Title: A0A291NHE9 (IgG constant region), Felis catus

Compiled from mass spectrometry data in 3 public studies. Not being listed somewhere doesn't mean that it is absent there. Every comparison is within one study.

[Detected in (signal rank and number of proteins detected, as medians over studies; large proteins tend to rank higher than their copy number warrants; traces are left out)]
blood serum  #88 of 860 (2 studies, 73 to 100)
renal medulla  #1100 of 2400 (1 study)
renal cortex  #1400 of 2600 (1 study)